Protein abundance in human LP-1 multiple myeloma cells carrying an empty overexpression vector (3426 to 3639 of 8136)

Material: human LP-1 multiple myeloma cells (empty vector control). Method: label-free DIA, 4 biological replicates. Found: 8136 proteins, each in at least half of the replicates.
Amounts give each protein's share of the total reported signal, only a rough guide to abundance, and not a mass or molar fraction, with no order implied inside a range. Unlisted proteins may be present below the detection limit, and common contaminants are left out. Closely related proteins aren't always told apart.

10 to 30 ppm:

| gene name | description |
| --- | --- |
| ACAD10 | Acyl-CoA dehydrogenase family member 10 |
| ACAP1 | Arf-GAP with coiled-coil, ANK repeat and PH domain-containing protein 1 |
| ACAP2 | Arf-GAP with coiled-coil, ANK repeat and PH domain-containing protein 2 |
| ACOT9 | Acyl-coenzyme A thioesterase 9, mitochondrial |
| ACTR10 | Actin-related protein 10 |
| AHCTF1 | Protein ELYS |
| AIRIM | AFG2-interacting ribosome maturation factor |
| AKT2 | RAC-beta serine/threonine-protein kinase |
| ANKRD17 | Ankyrin repeat domain-containing protein 17 |
| AP1S2 | AP-1 complex subunit sigma-2 |
| APC | Adenomatous polyposis coli protein |
| ASAP1 | Arf-GAP with SH3 domain, ANK repeat and PH domain-containing protein 1 |
| ASDURF | ASNSD1 upstream open reading frame protein |
| B3GAT3 | Galactosylgalactosylxylosylprotein 3-beta-glucuronosyltransferase 3 |
| BCL2L13 | Bcl-2-like protein 13 |
| BHLHA15 | Class A basic helix-loop-helix protein 15 |
| BLNK | B-cell linker protein |
| BOD1L1 | Biorientation of chromosomes in cell division protein 1-like 1 |
| BOLA1 | BolA-like protein 1 |
| BORCS5 | BLOC-1-related complex subunit 5 |
| BRD2 | Bromodomain-containing protein 2 |
| BTN3A2 | Butyrophilin subfamily 3 member A2 |
| CACTIN | Splicing factor Cactin |
| CC2D1A | Coiled-coil and C2 domain-containing protein 1A |
| CCDC6 | Coiled-coil domain-containing protein 6 |
| CCDC97 | Coiled-coil domain-containing protein 97 |
| CCZ1B/CCZ1 | Vacuolar fusion protein CCZ1 homolog B |
| CDC23 | Cell division cycle protein 23 homolog |
| CDC45 | Cell division control protein 45 homolog |
| CDCA8 | Borealin |
| CDKAL1 | Threonylcarbamoyladenosine tRNA methylthiotransferase |
| CEP104 | Centrosomal protein of 104 kDa |
| CEP290 | Centrosomal protein of 290 kDa |
| CHAF1A | Chromatin assembly factor 1 subunit A |
| CHEK1 | Serine/threonine-protein kinase Chk1 |
| CHMP7 | Charged multivesicular body protein 7 |
| COA7 | Cytochrome c oxidase assembly factor 7 |
| COG4 | Conserved oligomeric Golgi complex subunit 4 |
| COMMD2 | COMM domain-containing protein 2 |
| COX19 | Cytochrome c oxidase assembly protein COX19 |
| CRELD2 | Protein disulfide isomerase CRELD2 |
| CRTC2 | CREB-regulated transcription coactivator 2 |
| CSNK1D | Casein kinase I isoform delta |
| CTU1 | Cytoplasmic tRNA 2-thiolation protein 1 |
| DERA | Deoxyribose-phosphate aldolase |
| DICER1 | Endoribonuclease Dicer |
| DMD | Dystrophin |
| DNAJC21 | DnaJ homolog subfamily C member 21 |
| DNM1 | Dynamin-1 |
| DOT1L | Histone-lysine N-methyltransferase, H3 lysine-79 specific |
| DUS1L | tRNA-dihydrouridine(16/17) synthase [NAD(P)(+)]-like |
| DUSP12 | Dual specificity protein phosphatase 12 |
| EGLN1 | Egl nine homolog 1 |
| EI24 | Etoposide-induced protein 2.4 homolog |
| EIF1AD | Probable RNA-binding protein EIF1AD |
| FAM210A | Protein FAM210A |
| FHIP2A | FHF complex subunit HOOK interacting protein 2A |
| FOCAD | Focadhesin |
| FUCA1 | Tissue alpha-L-fucosidase |
| GADD45GIP1 | Large ribosomal subunit protein mL64 |
| GGT1 | Glutathione hydrolase 1 proenzyme |
| GINS4 | DNA replication complex GINS protein SLD5 |
| GK | Glycerol kinase |
| GM2A | Ganglioside GM2 activator |
| GMFB | Glia maturation factor beta |
| GNG12 | Guanine nucleotide-binding protein G(I)/G(S)/G(O) subunit gamma-12 |
| GOLGB1 | Golgin subfamily B member 1 |
| GPATCH11 | G patch domain-containing protein 11 |
| GRK6 | G protein-coupled receptor kinase 6 |
| H6PD | GDH/6PGL endoplasmic bifunctional protein |
| HCFC2 | Host cell factor 2 |
| HEATR5B | HEAT repeat-containing protein 5B |
| HSPA2 | Heat shock-related 70 kDa protein 2 |
| IL16 | Pro-interleukin-16 |
| IPO11 | Importin-11 |
| ITGB2 | Integrin beta-2 |
| KDM5A | Lysine-specific demethylase 5A |
| KEAP1 | Kelch-like ECH-associated protein 1 |
| KIDINS220 | Kinase D-interacting substrate of 220 kDa |
| KIF21A | Kinesin-like protein KIF21A |
| LONP2 | Lon protease homolog 2, peroxisomal |
| LRBA | Lipopolysaccharide-responsive and beige-like anchor protein |
| LRCH1 | Leucine-rich repeat and calponin homology domain-containing protein 1 |
| LRPAP1 | Alpha-2-macroglobulin receptor-associated protein |
| LUZP1 | Leucine zipper protein 1 |
| LYRM7 | Complex III assembly factor LYRM7 |
| MAN2A1 | Alpha-mannosidase 2 |
| MAP2K6 | Dual specificity mitogen-activated protein kinase kinase 6 |
| MAPRE2 | Microtubule-associated protein RP/EB family member 2 |
| MCAM | Cell surface glycoprotein MUC18 |
| MED21 | Mediator of RNA polymerase II transcription subunit 21 |
| MKKS | Alternative protein MKKS |
| MORC3 | MORC family CW-type zinc finger protein 3 |
| MRPL2 | Large ribosomal subunit protein uL2m |
| MRPL28 | Large ribosomal subunit protein bL28m |
| MRPL3 | Large ribosomal subunit protein uL3m |
| MRRF | Ribosome-recycling factor, mitochondrial |
| MYO1C | Unconventional myosin-Ic |
| MZT2A | Mitotic-spindle organizing protein 2A |
| NARS2 | Asparaginyl-tRNA synthetase |
| NCKIPSD | NCK-interacting protein with SH3 domain |
| NDC1 | Nucleoporin NDC1 |
| NDC80 | Kinetochore protein NDC80 homolog |
| NDUFB3 | NADH dehydrogenase [ubiquinone] 1 beta subcomplex subunit 3 |
| NDUFB6 | NADH dehydrogenase [ubiquinone] 1 beta subcomplex subunit 6 |
| NECAP1 | Adaptin ear-binding coat-associated protein 1 |
| NEU1 | Sialidase-1 |
| NFKBIE | NF-kappa-B inhibitor epsilon |
| NR2C2AP | Nuclear receptor 2C2-associated protein |
| NT5C | 5'(3')-deoxyribonucleotidase, cytosolic type |
| NUDT16L1 | Tudor-interacting repair regulator protein |
| NUDT3 | Diphosphoinositol polyphosphate phosphohydrolase 1 |
| OTUB2 | Ubiquitin thioesterase OTUB2 |
| OTUD7B | OTU domain-containing protein 7B |
| PAM16 | Mitochondrial import inner membrane translocase subunit TIM16 |
| PARS2 | Probable proline--tRNA ligase, mitochondrial |
| PCF11 | Pre-mRNA cleavage complex 2 protein Pcf11 |
| PDE6D | Retinal rod rhodopsin-sensitive cGMP 3',5'-cyclic phosphodiesterase subunit delta |
| PDP1 | [Pyruvate dehydrogenase [acetyl-transferring]]-phosphatase 1, mitochondrial |
| PELO | Protein pelota homolog |
| PHC2 | Polyhomeotic-like protein 2 |
| PHIP | PH-interacting protein |
| PHKA2 | Phosphorylase b kinase regulatory subunit alpha, liver isoform |
| PI4KA | Phosphatidylinositol 4-kinase alpha |
| PIAS3 | E3 SUMO-protein ligase PIAS3 |
| PIP4K2C | Phosphatidylinositol 5-phosphate 4-kinase type-2 gamma |
| PIP5K1A | Phosphatidylinositol 4-phosphate 5-kinase type-1 alpha |
| PLIN2 | Perilipin-2 |
| PMS2 | Mismatch repair endonuclease PMS2 |
| POLR3G | DNA-directed RNA polymerase III subunit RPC7 |
| POLR3K | DNA-directed RNA polymerase III subunit RPC10 |
| POM121C | Nuclear envelope pore membrane protein POM 121C |
| PPM1F | Protein phosphatase 1F |
| PPP1R13L | RelA-associated inhibitor |
| PRMT3 | Protein arginine N-methyltransferase 3 |
| PRR3 | Proline-rich protein 3 |
| PTRHD1 | Putative peptidyl-tRNA hydrolase PTRHD1 |
| PUDP | Pseudouridine-5'-phosphatase |
| QTRT2 | Queuine tRNA-ribosyltransferase accessory subunit 2 |
| RABEPK | Rab9 effector protein with kelch motifs |
| RABGEF1 | Rab5 GDP/GTP exchange factor |
| RACGAP1 | Rac GTPase-activating protein 1 |
| RAP2C | Ras-related protein Rap-2c |
| RBMX2 | RNA-binding motif protein, X-linked 2 |
| RDH11 | Retinol dehydrogenase 11 |
| RFC1 | Replication factor C subunit 1 |
| RFTN1 | Raftlin |
| RNF113A | E3 ubiquitin-protein ligase RNF113A |
| RNF20 | E3 ubiquitin-protein ligase BRE1A |
| RP2 | Protein XRP2 |
| RPS6KB2 | Ribosomal protein S6 kinase beta-2 |
| RPTOR | Regulatory-associated protein of mTOR |
| RRAGA | Ras-related GTP-binding protein A |
| RRM2B | Ribonucleoside-diphosphate reductase subunit M2 B |
| RRP8 | Ribosomal RNA-processing protein 8 |
| RTN3 | Reticulon-3 |
| S100A10 | Protein S100-A10 |
| SCCPDH | Saccharopine dehydrogenase-like oxidoreductase |
| SCD | Stearoyl-CoA desaturase |
| SCLY | Selenocysteine lyase |
| SEC24B | Protein transport protein Sec24B |
| SENP3 | Sentrin-specific protease 3 |
| SEPHS2 | Selenide, water dikinase 2 |
| SETD1A | Histone-lysine N-methyltransferase SETD1A |
| SGTB | Small glutamine-rich tetratricopeptide repeat-containing protein beta |
| SHC1 | SHC-transforming protein 1 |
| SIRT3 | NAD-dependent protein deacetylase sirtuin-3, mitochondrial |
| SLC25A20 | Mitochondrial carnitine/acylcarnitine carrier protein |
| SLC44A1 | Choline transporter-like protein 1 |
| SLC4A7 | Sodium bicarbonate cotransporter 3 |
| SLK | STE20-like serine/threonine-protein kinase |
| SLX9 | Ribosome biogenesis protein SLX9 homolog |
| SMARCAD1 | SWI/SNF-related matrix-associated actin-dependent regulator of chromatin subfamily A containing DEAD/H box 1 |
| SNAPIN | SNARE-associated protein Snapin |
| SNF8 | Vacuolar-sorting protein SNF8 |
| SOS1 | Son of sevenless homolog 1 |
| SPAST | Spastin |
| SPC25 | Kinetochore protein Spc25 |
| SRPK2 | SRSF protein kinase 2 |
| STAT5B | Signal transducer and activator of transcription 5B |
| STX6 | Syntaxin-6 |
| SYNE3 | Nesprin-3 |
| TAF9 | Transcription initiation factor TFIID subunit 9 |
| TARBP2 | RISC-loading complex subunit TARBP2 |
| TBC1D4 | TBC1 domain family member 4 |
| TBCEL | Tubulin-specific chaperone cofactor E-like protein |
| TBPL1 | TATA box-binding protein-like 1 |
| TDRD3 | Tudor domain-containing protein 3 |
| THAP11 | THAP domain-containing protein 11 |
| TIMM8B | Mitochondrial import inner membrane translocase subunit Tim8 B |
| TJAP1 | Tight junction-associated protein 1 |
| TRAM1 | Translocating chain-associated membrane protein 1 |
| TRIAP1 | TP53-regulated inhibitor of apoptosis 1 |
| TRIM4 | E3 ubiquitin-protein ligase TRIM4 |
| TSEN54 | tRNA-splicing endonuclease subunit Sen54 |
| TSSC4 | U5 small nuclear ribonucleoprotein TSSC4 |
| TSTD1 | Thiosulfate:glutathione sulfurtransferase |
| TUBB2B | Tubulin beta-2B chain |
| TUBGCP2 | Gamma-tubulin complex component 2 |
| UBE2R2 | Ubiquitin-conjugating enzyme E2 R2 |
| UBE3C | Ubiquitin-protein ligase E3C |
| UFSP2 | Ufm1-specific protease 2 |
| USF1 | Upstream stimulatory factor 1 |
| USP4 | Ubiquitin carboxyl-terminal hydrolase 4 |
| VAMP2 | Vesicle-associated membrane protein 2 |
| VPS72 | Vacuolar protein sorting-associated protein 72 homolog |
| WAC | WW domain-containing adapter protein with coiled-coil |
| WDR6 | tRNA (34-2'-O)-methyltransferase regulator WDR6 |
| WDR89 | WD repeat-containing protein 89 |
| YJU2 | Splicing factor YJU2 |
| YME1L1 | ATP-dependent zinc metalloprotease YME1L1 |
| ZFC3H1 | Zinc finger C3H1 domain-containing protein |
| ZNF330 | Zinc finger protein 330 |
| ZNRF2 | E3 ubiquitin-protein ligase ZNRF2 |